## Ral transcription factor IIi (GTF2I) in Equus caballus [F6UCJ9]

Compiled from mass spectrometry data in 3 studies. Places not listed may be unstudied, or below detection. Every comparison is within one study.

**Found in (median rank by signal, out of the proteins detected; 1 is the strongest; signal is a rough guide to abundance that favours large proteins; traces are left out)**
  myofibroblasts: no. 1300 of 3200 (1 study)
  endometrium: no. 1300 of 2000 (1 study)
  superficial digital flexor tendon: no. 2600 of 4600 (1 study)
  deep digital flexor tendon: no. 2500 of 3900 (1 study)